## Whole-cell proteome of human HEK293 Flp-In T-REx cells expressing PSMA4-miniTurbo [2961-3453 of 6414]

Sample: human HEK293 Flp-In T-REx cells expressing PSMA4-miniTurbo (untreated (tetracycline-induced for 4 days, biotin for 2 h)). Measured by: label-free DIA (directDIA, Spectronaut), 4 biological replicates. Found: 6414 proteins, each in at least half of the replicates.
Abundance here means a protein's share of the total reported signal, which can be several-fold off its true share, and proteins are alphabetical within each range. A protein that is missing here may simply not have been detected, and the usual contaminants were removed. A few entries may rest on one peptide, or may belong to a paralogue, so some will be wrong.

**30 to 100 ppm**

| gene | name |
| --- | --- |
| ABHD12 | Lysophosphatidylserine lipase ABHD12 |
| ABHD16A | Phosphatidylserine lipase ABHD16A |
| ACACA | Acetyl-CoA carboxylase 1 |
| ACAD11 | Acyl-CoA dehydrogenase family member 11 |
| ACBD5 | Acyl-CoA-binding domain-containing protein 5 |
| ACOT8 | Acyl-coenzyme A thioesterase 8 |
| ACOX1 | Peroxisomal acyl-coenzyme A oxidase 1 |
| ACSF3 | Malonate--CoA ligase ACSF3, mitochondrial |
| ADIPOR1 | Adiponectin receptor protein 1 |
| ADISSP | Adipose-secreted signaling protein |
| ADNP | Activity-dependent neuroprotector homeobox protein |
| ADPGK | ADP-dependent glucokinase |
| ADPRS | ADP-ribosylhydrolase ARH3 |
| AGAP3 | Arf-GAP with GTPase, ANK repeat and PH domain-containing protein 3 |
| AGPAT5 | 1-acyl-sn-glycerol-3-phosphate acyltransferase epsilon |
| AIDA | Axin interactor, dorsalization-associated protein |
| AKAP12 | A-kinase anchor protein 12 |
| ALCAM | CD166 antigen |
| ALKBH4 | Alpha-ketoglutarate-dependent dioxygenase alkB homolog 4 |
| ANAPC7 | Anaphase-promoting complex subunit 7 |
| ANKZF1 | tRNA endonuclease ANKZF1 |
| AQR | RNA helicase aquarius |
| ARAF | Serine/threonine-protein kinase A-Raf |
| ARFIP1 | Arfaptin-1 |
| ARHGAP17 | Rho GTPase-activating protein 17 |
| ARHGEF7 | Rho guanine nucleotide exchange factor 7 |
| ARID3A | AT-rich interactive domain-containing protein 3A |
| ARRB2 | Beta-arrestin-2 |
| ARRDC1 | Arrestin domain-containing protein 1 |
| ASCC2 | Activating signal cointegrator 1 complex subunit 2 |
| ASPSCR1 | Tether containing UBX domain for GLUT4 |
| ASRGL1 | Isoaspartyl peptidase/L-asparaginase |
| ATAD3B | ATPase family AAA domain-containing protein 3B |
| ATF1 | Cyclic AMP-dependent transcription factor ATF-1 |
| ATP6V0D1 | V-type proton ATPase subunit d 1 |
| B3GAT3 | Galactosylgalactosylxylosylprotein 3-beta-glucuronosyltransferase 3 |
| B3GLCT | Beta-1,3-glucosyltransferase |
| BAD | Bcl2-associated agonist of cell death |
| BCL10 | B-cell lymphoma/leukemia 10 |
| BCLAF1 | Bcl-2-associated transcription factor 1 |
| BMP2K | BMP-2-inducible protein kinase |
| BMS1 | Ribosome biogenesis protein BMS1 homolog |
| BOLA1 | BolA-like protein 1 |
| BPHL | Serine hydrolase BPHL |
| BRD3 | Bromodomain-containing protein 3 |
| BUB1B | Mitotic checkpoint serine/threonine-protein kinase BUB1 beta |
| C1orf52 | UPF0690 protein C1orf52 |
| C2CD5 | C2 domain-containing protein 5 |
| CADM1 | Cell adhesion molecule 1 |
| CAP2 | Adenylyl cyclase-associated protein 2 |
| CASK | Peripheral plasma membrane protein CASK |
| CCDC93 | Coiled-coil domain-containing protein 93 |
| CDC16 | Cell division cycle protein 16 homolog |
| CDC45 | Cell division control protein 45 homolog |
| CDH2 | Cadherin-2 |
| CDK7 | Cyclin-dependent kinase 7 |
| CDS2 | Phosphatidate cytidylyltransferase 2 |
| CELF1 | CUGBP Elav-like family member 1 |
| CEP170 | Centrosomal protein of 170 kDa |
| CERT1 | Ceramide transfer protein |
| CETN2 | Centrin-2 |
| CFDP1 | Craniofacial development protein 1 |
| CHAF1B | Chromatin assembly factor 1 subunit B |
| CHD1L | Chromodomain-helicase-DNA-binding protein 1-like |
| CHMP7 | Charged multivesicular body protein 7 |
| CHURC1 | Protein Churchill |
| CKAP2 | Cytoskeleton-associated protein 2 |
| CLP1 | Polyribonucleotide 5'-hydroxyl-kinase Clp1 |
| CLPTM1 | Putative lipid scramblase CLPTM1 |
| CMAS | N-acylneuraminate cytidylyltransferase |
| CMTR1 | Cap-specific mRNA (nucleoside-2'-O-)-methyltransferase 1 |
| CNOT2 | CCR4-NOT transcription complex subunit 2 |
| CNOT7 | CCR4-NOT transcription complex subunit 7 |
| COA7 | Cytochrome c oxidase assembly factor 7 |
| COMTD1 | Catechol O-methyltransferase domain-containing protein 1 |
| COQ8B | Atypical kinase COQ8B, mitochondrial |
| CPSF2 | Cleavage and polyadenylation specificity factor subunit 2 |
| CRMP1 | Dihydropyrimidinase-related protein 1 |
| CRYZL1 | Quinone oxidoreductase-like protein 1 |
| CTNNB1 | Catenin beta-1 |
| CTNNBIP1 | Beta-catenin-interacting protein 1 |
| CUL1 | Cullin-1 |
| CUL4A | Cullin-4A |
| CUL5 | Cullin-5 |
| CUSTOS | Protein CUSTOS |
| DCK | Deoxycytidine kinase |
| DCLK1 | Serine/threonine-protein kinase DCLK1 |
| DDA1 | DET1- and DDB1-associated protein 1 |
| DDAH2 | Putative hydrolase DDAH2 |
| DDX27 | Probable ATP-dependent RNA helicase DDX27 |
| DDX28 | Probable ATP-dependent RNA helicase DDX28 |
| DDX41 | Probable ATP-dependent RNA helicase DDX41 |
| DDX51 | ATP-dependent RNA helicase DDX51 |
| DFFB | DNA fragmentation factor subunit beta |
| DGKE | Diacylglycerol kinase epsilon |
| DHTKD1 | 2-oxoadipate dehydrogenase complex component E1 |
| DHX33 | ATP-dependent RNA helicase DHX33 |
| DHX37 | Probable ATP-dependent RNA helicase DHX37 |
| DHX40 | Probable ATP-dependent RNA helicase DHX40 |
| DIP2B | Disco-interacting protein 2 homolog B |
| DLG1 | Disks large homolog 1 |
| DNAJC19 | Mitochondrial import inner membrane translocase subunit TIM14 |
| DOHH | Deoxyhypusine hydroxylase |
| DUSP12 | Dual specificity protein phosphatase 12 |
| DXO | Decapping and exoribonuclease protein |
| ECD | Protein ecdysoneless homolog |
| ECSIT | Evolutionarily conserved signaling intermediate in Toll pathway, mitochondrial |
| EHD1 | EH domain-containing protein 1 |
| EIF1AD | Probable RNA-binding protein EIF1AD |
| EIF2B2 | Translation initiation factor eIF2B subunit beta |
| ELAVL2 | ELAV-like protein 2 |
| ELP2 | Elongator complex protein 2 |
| EMC3 | ER membrane protein complex subunit 3 |
| EML2 | Echinoderm microtubule-associated protein-like 2 |
| EPB41 | Protein 4.1 |
| EPB41L3 | Band 4.1-like protein 3 |
| EPCAM | Epithelial cell adhesion molecule |
| EPM2AIP1 | EPM2A-interacting protein 1 |
| ERAL1 | GTPase Era, mitochondrial |
| ERGIC3 | Endoplasmic reticulum-Golgi intermediate compartment protein 3 |
| ERMP1 | Endoplasmic reticulum metallopeptidase 1 |
| ERO1B | ERO1-like protein beta |
| ESYT2 | Extended synaptotagmin-2 |
| EXOC2 | Exocyst complex component 2 |
| EXOC3 | Exocyst complex component 3 |
| EXOC8 | Exocyst complex component 8 |
| EXTL2 | Exostosin-like 2 |
| FAF2 | FAS-associated factor 2 |
| FAHD2A | Oxaloacetate tautomerase FAHD2A, mitochondrial |
| FAIM | Fas apoptotic inhibitory molecule 1 |
| FAM107B | Protein FAM107B |
| FAM120A | Constitutive coactivator of PPAR-gamma-like protein 1 |
| FAM32A | Protein FAM32A |
| FANCD2 | Fanconi anemia group D2 protein |
| FARS2 | Phenylalanine--tRNA ligase, mitochondrial |
| FBRS | Probable fibrosin-1 |
| FBXO22 | F-box only protein 22 |
| FIBP | Acidic fibroblast growth factor intracellular-binding protein |
| FN3KRP | Ketosamine-3-kinase |
| FNTB | Protein farnesyltransferase subunit beta |
| FOXRED1 | FAD-dependent oxidoreductase domain-containing protein 1 |
| FRA10AC1 | Protein FRA10AC1 |
| FUCA1 | Tissue alpha-L-fucosidase |
| FXR2 | RNA-binding protein FXR2 |
| GABARAPL2 | Gamma-aminobutyric acid receptor-associated protein-like 2 |
| GALNT7 | N-acetylgalactosaminyltransferase 7 |
| GATA6 | Transcription factor GATA-6 |
| GATB | Glutamyl-tRNA(Gln) amidotransferase subunit B, mitochondrial |
| GBF1 | Golgi-specific brefeldin A-resistance guanine nucleotide exchange factor 1 |
| GCFC2 | Intron Large complex component GCFC2 |
| GCLC | Glutamate--cysteine ligase catalytic subunit |
| GEMIN6 | Gem-associated protein 6 |
| GGPS1 | Geranylgeranyl pyrophosphate synthase |
| GID4 | Glucose-induced degradation protein 4 homolog |
| GIT1 | ARF GTPase-activating protein GIT1 |
| GLDC | Glycine dehydrogenase (decarboxylating), mitochondrial |
| GLMN | Glomulin |
| GLTP | Glycolipid transfer protein |
| GNPDA1 | Glucosamine-6-phosphate deaminase 1 |
| GOLGA7 | Golgin subfamily A member 7 |
| GOLM1 | Golgi membrane protein 1 |
| GOLM2 | Protein GOLM2 |
| GPHN | Gephyrin |
| GPN1 | GPN-loop GTPase 1 |
| GPN3 | GPN-loop GTPase 3 |
| GPSM1 | G-protein-signaling modulator 1 |
| GRK2 | Beta-adrenergic receptor kinase 1 |
| GTF2F2 | General transcription factor IIF subunit 2 |
| GTF3C1 | General transcription factor 3C polypeptide 1 |
| GTF3C3 | General transcription factor 3C polypeptide 3 |
| GTF3C4 | General transcription factor 3C polypeptide 4 |
| GTF3C6 | General transcription factor 3C polypeptide 6 |
| GXYLT1 | Glucoside xylosyltransferase 1 |
| HACD2 | Very-long-chain (3R)-3-hydroxyacyl-CoA dehydratase 2 |
| HAUS1 | HAUS augmin-like complex subunit 1 |
| HAUS5 | HAUS augmin-like complex subunit 5 |
| HAUS8 | HAUS augmin-like complex subunit 8 |
| HDGFL3 | Hepatoma-derived growth factor-related protein 3 |
| HDHD2 | Haloacid dehalogenase-like hydrolase domain-containing protein 2 |
| HERC5 | E3 ISG15--protein ligase HERC5 |
| HIF1AN | Hypoxia-inducible factor 1-alpha inhibitor |
| HIGD2A | HIG1 domain family member 2A, mitochondrial |
| HLA-C | HLA class I histocompatibility antigen, C alpha chain |
| HLCS | Biotin--protein ligase |
| HMGCL | Hydroxymethylglutaryl-CoA lyase, mitochondrial |
| HNRNPA0 | Heterogeneous nuclear ribonucleoprotein A0 |
| HNRNPA1 | Heterogeneous nuclear ribonucleoprotein A1 |
| HOOK3 | Protein Hook homolog 3 |
| HSDL2 | Hydroxysteroid dehydrogenase-like protein 2 |
| HSPA13 | Heat shock 70 kDa protein 13 |
| HTATSF1 | 17S U2 SnRNP complex component HTATSF1 |
| ILK | Scaffold protein ILK |
| INA | Alpha-internexin |
| INTS3 | Integrator complex subunit 3 |
| ISCA1 | Iron-sulfur cluster assembly 1 homolog, mitochondrial |
| ISY1 | Pre-mRNA-splicing factor ISY1 homolog |
| ITGAV | Integrin alpha-V |
| ITSN1 | Intersectin-1 |
| KBTBD11 | Kelch repeat and BTB domain-containing protein 11 |
| KDM3B | Lysine-specific demethylase 3B |
| KIF3A | Kinesin-like protein KIF3A |
| KIF4A | Chromosome-associated kinesin KIF4A |
| KIN | DNA/RNA-binding protein KIN17 |
| KNTC1 | Kinetochore-associated protein 1 |
| KTI12 | Protein KTI12 homolog |
| LACTB | Serine beta-lactamase-like protein LACTB, mitochondrial |
| LAMB1 | Laminin subunit beta-1 |
| LAMTOR4 | Ragulator complex protein LAMTOR4 |
| LARP4 | La-related protein 4 |
| LARS2 | Leucine--tRNA ligase, mitochondrial |
| LIMD1 | LIM domain-containing protein 1 |
| LMAN2L | VIP36-like protein |
| LPCAT1 | Lysophosphatidylcholine acyltransferase 1 |
| LRCH1 | Leucine-rich repeat and calponin homology domain-containing protein 1 |
| LRWD1 | Leucine-rich repeat and WD repeat-containing protein 1 |
| LSG1 | Large subunit GTPase 1 homolog |
| LTV1 | Protein LTV1 homolog |
| MAD1L1 | Mitotic spindle assembly checkpoint protein MAD1 |
| MAK16 | Protein MAK16 homolog |
| MALSU1 | Mitochondrial assembly of ribosomal large subunit protein 1 |
| MAN2A1 | Alpha-mannosidase 2 |
| MAP2K7 | Dual specificity mitogen-activated protein kinase kinase 7 |
| MAP7 | Ensconsin |
| MAP7D1 | MAP7 domain-containing protein 1 |
| MAP9 | Microtubule-associated protein 9 |
| MAPK14 | Mitogen-activated protein kinase 14 |
| MAPK8 | Mitogen-activated protein kinase 8 |
| MARCHF5 | E3 ubiquitin-protein ligase MARCHF5 |
| MARK2 | Serine/threonine-protein kinase MARK2 |
| MAST4 | Microtubule-associated serine/threonine-protein kinase 4 |
| MBD2 | Methyl-CpG-binding domain protein 2 |
| MBLAC2 | Acyl-coenzyme A thioesterase MBLAC2 |
| MDN1 | Midasin |
| MED10 | Mediator of RNA polymerase II transcription subunit 10 |
| MED15 | Mediator of RNA polymerase II transcription subunit 15 |
| MED19 | Mediator of RNA polymerase II transcription subunit 19 |
| MEMO1 | Protein MEMO1 |
| METTL13 | eEF1A lysine and N-terminal methyltransferase |
| METTL3 | N(6)-adenosine-methyltransferase catalytic subunit METTL3 |
| MFF | Mitochondrial fission factor |
| MFN1 | Mitofusin-1 |
| MGMT | Methylated-DNA--protein-cysteine methyltransferase |
| MINPP1 | Multiple inositol polyphosphate phosphatase 1 |
| MIPEP | Mitochondrial intermediate peptidase |
| MIS18A | Protein Mis18-alpha |
| MMGT1 | ER membrane protein complex subunit 5 |
| MON2 | Protein MON2 homolog |
| MORC2 | ATPase MORC2 |
| MPZL1 | Myelin protein zero-like protein 1 |
| MRPL28 | Large ribosomal subunit protein bL28m |
| MRPL55 | Large ribosomal subunit protein mL55 |
| MRPS18A | Large ribosomal subunit protein mL66 |
| MRPS18B | Small ribosomal subunit protein mS40 |
| MRPS18C | Small ribosomal subunit protein bS18m |
| MT-CO1 | Cytochrome c oxidase subunit 1 |
| MT-ND4 | NADH-ubiquinone oxidoreductase chain 4 |
| MTF2 | Metal-response element-binding transcription factor 2 |
| MTMR9 | Myotubularin-related protein 9 |
| MTPAP | Poly(A) RNA polymerase, mitochondrial |
| MTRES1 | Mitochondrial transcription rescue factor 1 |
| MTRR | Methionine synthase reductase |
| MYO1C | Unconventional myosin-Ic |
| NACC1 | Nucleus accumbens-associated protein 1 |
| NANP | N-acylneuraminate-9-phosphatase |
| NBEAL2 | Neurobeachin-like protein 2 |
| NCKIPSD | NCK-interacting protein with SH3 domain |
| NCSTN | Nicastrin |
| NDC1 | Nucleoporin NDC1 |
| NDUFA6 | NADH dehydrogenase [ubiquinone] 1 alpha subcomplex subunit 6 |
| NEFL | Neurofilament light polypeptide |
| NEK7 | Serine/threonine-protein kinase Nek7 |
| NFS1 | Cysteine desulfurase |
| NKRF | NF-kappa-B-repressing factor |
| NRBP1 | Nuclear receptor-binding protein |
| NSA2 | Ribosome biogenesis protein NSA2 homolog |
| NT5C | 5'(3')-deoxyribonucleotidase, cytosolic type |
| NUBPL | Iron-sulfur cluster transfer protein NUBPL |
| NUCB1 | Nucleobindin-1 |
| NUDT12 | NAD-capped RNA hydrolase NUDT12 |
| NXN | Nucleoredoxin |
| OGFOD1 | Prolyl 3-hydroxylase OGFOD1 |
| ORC4 | Origin recognition complex subunit 4 |
| OSBPL8 | Oxysterol-binding protein-related protein 8 |
| OSTF1 | Osteoclast-stimulating factor 1 |
| PALD1 | Paladin |
| PAM16 | Mitochondrial import inner membrane translocase subunit TIM16 |
| PARVA | Alpha-parvin |
| PCK2 | Phosphoenolpyruvate carboxykinase [GTP], mitochondrial |
| PCM1 | Pericentriolar material 1 protein |
| PDCD11 | Protein RRP5 homolog |
| PDF | Peptide deformylase, mitochondrial |
| PDK3 | [Pyruvate dehydrogenase (acetyl-transferring)] kinase isozyme 3, mitochondrial |
| PHAX | Phosphorylated adapter RNA export protein |
| PIGS | GPI-anchor transamidase component PIGS |
| PKP2 | Plakophilin-2 |
| PLCG1 | 1-phosphatidylinositol 4,5-bisphosphate phosphodiesterase gamma-1 |
| PLS1 | Plastin-1 |
| PMF1 | Polyamine-modulated factor 1 |
| PNN | Pinin |
| PODXL | Podocalyxin |
| POGLUT2 | Protein O-glucosyltransferase 2 |
| POGZ | Pogo transposable element with ZNF domain |
| POLA1 | DNA polymerase alpha catalytic subunit |
| POLE2 | DNA polymerase epsilon subunit 2 |
| POLR1B | DNA-directed RNA polymerase I subunit RPA2 |
| POLR1E | DNA-directed RNA polymerase I subunit RPA49 |
| POLR1F | DNA-directed RNA polymerase I subunit RPA43 |
| POLR3K | DNA-directed RNA polymerase III subunit RPC10 |
| POP1 | Ribonucleases P/MRP protein subunit POP1 |
| PPAN | Suppressor of SWI4 1 homolog |
| PPIG | Peptidyl-prolyl cis-trans isomerase G |
| PPP1R10 | Serine/threonine-protein phosphatase 1 regulatory subunit 10 |
| PPP1R2 | Protein phosphatase inhibitor 2 |
| PRKAA1 | 5'-AMP-activated protein kinase catalytic subunit alpha-1 |
| PRKAB1 | 5'-AMP-activated protein kinase subunit beta-1 |
| PRKACA | cAMP-dependent protein kinase catalytic subunit alpha |
| PRKACB | cAMP-dependent protein kinase catalytic subunit beta |
| PRKCI | Protein kinase C iota type |
| PRKD2 | Serine/threonine-protein kinase D2 |
| PRP4K | Serine/threonine-protein kinase PRP4 homolog |
| PRRC2A | Protein PRRC2A |
| PSMD9 | 26S proteasome non-ATPase regulatory subunit 9 |
| PTBP3 | Polypyrimidine tract-binding protein 3 |
| PTGES2 | Prostaglandin E synthase 2 |
| PUM1 | Pumilio homolog 1 |
| PWP2 | Periodic tryptophan protein 2 homolog |
| PXMP2 | Peroxisomal membrane protein 2 |
| PYCR1 | Pyrroline-5-carboxylate reductase 1, mitochondrial |
| PYURF | Protein preY, mitochondrial |
| QPRT | Nicotinate-nucleotide pyrophosphorylase [carboxylating] |
| QSOX2 | Sulfhydryl oxidase 2 |
| QTRT2 | Queuine tRNA-ribosyltransferase accessory subunit 2 |
| RAB12 | Ras-related protein Rab-12 |
| RAB34 | Ras-related protein Rab-34 |
| RAB35 | Ras-related protein Rab-35 |
| RAB8B | Ras-related protein Rab-8B |
| RAD1 | Cell cycle checkpoint protein RAD1 |
| RALGPS2 | Ras-specific guanine nucleotide-releasing factor RalGPS2 |
| RANBP9 | Ran-binding protein 9 |
| RAP1GDS1 | Rap1 GTPase-GDP dissociation stimulator 1 |
| RAP2B | Ras-related protein Rap-2b |
| RAP2C | Ras-related protein Rap-2c |
| RBFOX2 | RNA binding protein fox-1 homolog 2 |
| RBIS | Ribosomal biogenesis factor |
| RBM25 | RNA-binding protein 25 |
| RBM38 | RNA-binding protein 38 |
| RBMX2 | RNA-binding motif protein, X-linked 2 |
| RCOR1 | REST corepressor 1 |
| RDH10 | Retinol dehydrogenase 10 |
| REEP2 | Receptor expression-enhancing protein 2 |
| RFC1 | Replication factor C subunit 1 |
| RHOT2 | Mitochondrial Rho GTPase 2 |
| RIF1 | Telomere-associated protein RIF1 |
| RMDN3 | Regulator of microtubule dynamics protein 3 |
| RNASET2 | Ribonuclease T2 |
| RNF181 | E3 ubiquitin-protein ligase RNF181 |
| RNF7 | RING-box protein 2 |
| ROR2 | Tyrosine-protein kinase transmembrane receptor ROR2 |
| RPE | Ribulose-phosphate 3-epimerase |
| RPS19BP1 | Active regulator of SIRT1 |
| RPUSD3 | Mitochondrial mRNA pseudouridine synthase RPUSD3 |
| RRS1 | Ribosome biogenesis regulatory protein homolog |
| RWDD1 | RWD domain-containing protein 1 |
| RXRB | Retinoic acid receptor RXR-beta |
| SAPCD2 | Suppressor APC domain-containing protein 2 |
| SARM1 | NAD(+) hydrolase SARM1 |
| SART1 | U4/U6.U5 tri-snRNP-associated protein 1 |
| SCAF8 | SR-related and CTD-associated factor 8 |
| SCIN | Scinderin |
| SCPEP1 | Retinoid-inducible serine carboxypeptidase |
| SDAD1 | Protein SDA1 homolog |
| SDF2 | Stromal cell-derived factor 2 |
| SDSL | Serine dehydratase-like |
| SEPTIN6 | Septin-6 |
| SERPINB1 | Leukocyte elastase inhibitor |
| SFXN4 | Sideroflexin-4 |
| SGPL1 | Sphingosine-1-phosphate lyase 1 |
| SH3BGRL2 | SH3 domain-binding glutamic acid-rich-like protein 2 |
| SH3GL3 | Endophilin-A3 |
| SHTN1 | Shootin-1 |
| SIRT1 | NAD-dependent protein deacetylase sirtuin-1 |
| SIVA1 | Apoptosis regulatory protein Siva |
| SLBP | Histone RNA hairpin-binding protein |
| SLC25A20 | Mitochondrial carnitine/acylcarnitine carrier protein |
| SLC2A1 | Solute carrier family 2, facilitated glucose transporter member 1 |
| SLC31A1 | High affinity copper uptake protein 1 |
| SLC35B1 | Solute carrier family 35 member B1 |
| SLC35F2 | Solute carrier family 35 member F2 |
| SLC39A10 | Zinc transporter ZIP10 |
| SMAP | Small acidic protein |
| SMARCA5 | SWI/SNF-related matrix-associated actin-dependent regulator of chromatin subfamily A member 5 |
| SMARCAD1 | SWI/SNF-related matrix-associated actin-dependent regulator of chromatin subfamily A containing DEAD/H box 1 |
| SMARCD2 | SWI/SNF-related matrix-associated actin-dependent regulator of chromatin subfamily D member 2 |
| SMDT1 | Essential MCU regulator, mitochondrial |
| SMYD5 | Protein-lysine N-trimethyltransferase SMYD5 |
| SNTB2 | Beta-2-syntrophin |
| SNX15 | Sorting nexin-15 |
| SP1 | Transcription factor Sp1 |
| SPATS2 | Spermatogenesis-associated serine-rich protein 2 |
| SPTLC1 | Serine palmitoyltransferase 1 |
| SQSTM1 | Sequestosome-1 |
| SRRM1 | Serine/arginine repetitive matrix protein 1 |
| SRSF4 | Serine/arginine-rich splicing factor 4 |
| ST13 | Hsc70-interacting protein |
| STAG2 | Cohesin subunit SA-2 |
| STAT3 | Signal transducer and activator of transcription 3 |
| STAU2 | Double-stranded RNA-binding protein Staufen homolog 2 |
| STK4 | Serine/threonine-protein kinase 4 |
| STRN3 | Striatin-3 |
| SUGP1 | SURP and G-patch domain-containing protein 1 |
| SUGP2 | SURP and G-patch domain-containing protein 2 |
| SURF2 | Surfeit locus protein 2 |
| SYPL1 | Synaptophysin-like protein 1 |
| SZRD1 | SUZ RNA-binding domain-containing |
| TAB1 | TGF-beta-activated kinase 1 and MAP3K7-binding protein 1 |
| TAF10 | Transcription initiation factor TFIID subunit 10 |
| TARBP1 | tRNA (guanosine(18)-2'-O)-methyltransferase TARBP1 |
| TBC1D24 | TBC1 domain family member 24 |
| TBPL1 | TATA box-binding protein-like 1 |
| TDP1 | Tyrosyl-DNA phosphodiesterase 1 |
| TES | Testin |
| TEX10 | Testis-expressed protein 10 |
| TFB2M | Dimethyladenosine transferase 2, mitochondrial |
| THAP11 | THAP domain-containing protein 11 |
| THG1L | Probable tRNA(His) guanylyltransferase |
| THOC5 | THO complex subunit 5 |
| TIA1 | Cytotoxic granule associated RNA binding protein TIA1 |
| TIMM17A | Mitochondrial import inner membrane translocase subunit Tim17-A |
| TIMMDC1 | Complex I assembly factor TIMMDC1, mitochondrial |
| TIPIN | TIMELESS-interacting protein |
| TJP2 | Tight junction protein 2 |
| TLE1 | Transducin-like enhancer protein 1 |
| TMEM147 | BOS complex subunit TMEM147 |
| TMEM165 | Putative divalent cation/proton antiporter TMEM165 |
| TMEM214 | Transmembrane protein 214 |
| TMEM223 | Transmembrane protein 223 |
| TMSB4X | Thymosin beta-4 |
| TOLLIP | Toll-interacting protein |
| TOM1 | Target of Myb1 membrane trafficking protein |
| TOMM7 | Mitochondrial import receptor subunit TOM7 homolog |
| TOP3B | DNA topoisomerase 3-beta-1 |
| TP53 | Cellular tumor antigen p53 |
| TPP1 | Tripeptidyl-peptidase 1 |
| TRA2A | Transformer-2 protein homolog alpha |
| TRABD | TraB domain-containing protein |
| TRIAP1 | TP53-regulated inhibitor of apoptosis 1 |
| TRIM24 | Transcription intermediary factor 1-alpha |
| TRIR | Telomerase RNA component interacting RNase |
| TRUB1 | Pseudouridylate synthase TRUB1 |
| TTC19 | Tetratricopeptide repeat protein 19, mitochondrial |
| TUBGCP2 | Gamma-tubulin complex component 2 |
| TXNDC15 | Thioredoxin domain-containing protein 15 |
| UAP1L1 | UDP-N-acetylhexosamine pyrophosphorylase-like protein 1 |
| UBE4B | Ubiquitin conjugation factor E4 B |
| UBL7 | Ubiquitin-like protein 7 |
| UBR4 | E3 ubiquitin-protein ligase UBR4 |
| UBXN6 | UBX domain-containing protein 6 |
| UFSP2 | Ufm1-specific protease 2 |
| UQCC6 | Ubiquinol-cytochrome c reductase complex assembly factor 6 |
| URI1 | Unconventional prefoldin RPB5 interactor 1 |
| USP24 | Ubiquitin carboxyl-terminal hydrolase 24 |
| UTP14A | U3 small nucleolar RNA-associated protein 14 homolog A |
| VAMP7 | Vesicle-associated membrane protein 7 |
| VPS28 | Vacuolar protein sorting-associated protein 28 homolog |
| VPS52 | Vacuolar protein sorting-associated protein 52 homolog |
| VPS53 | Vacuolar protein sorting-associated protein 53 homolog |
| WAC | WW domain-containing adapter protein with coiled-coil |
| WASH3P/WASH2P | Putative WAS protein family homolog 3 |
| WDR37 | WD repeat-containing protein 37 |
| WDR43 | WD repeat-containing protein 43 |
| WDR55 | WD repeat-containing protein 55 |
| WDR70 | WD repeat-containing protein 70 |
| WDR76 | WD repeat-containing protein 76 |
| WIZ | Protein Wiz |
| WRAP73 | WD repeat-containing protein WRAP73 |
| XAB2 | Pre-mRNA-splicing factor SYF1 |
| XPNPEP3 | Xaa-Pro aminopeptidase 3 |
| XRCC4 | DNA repair protein XRCC4 |
| YEATS4 | YEATS domain-containing protein 4 |
| YIF1A | Protein YIF1A |
| YLPM1 | YLP motif-containing protein 1 |
| YTHDF1 | YTH domain-containing family protein 1 |
| YY1 | Transcriptional repressor protein YY1 |
| ZBTB8OS | Protein archease |
| ZC3HC1 | Zinc finger C3HC-type protein 1 |
| ZCRB1 | Zinc finger CCHC-type and RNA-binding motif-containing protein 1 |
| ZFAND6 | AN1-type zinc finger protein 6 |
| ZNF598 | E3 ubiquitin-protein ligase ZNF598 |
| ZNHIT2 | Zinc finger HIT domain-containing protein 2 |
| ZNHIT3 | Zinc finger HIT domain-containing protein 3 |
| ZNRD2 | Protein ZNRD2 |
| ZPR1 | Zinc finger protein ZPR1 |
| ZW10 | Centromere/kinetochore protein zw10 homolog |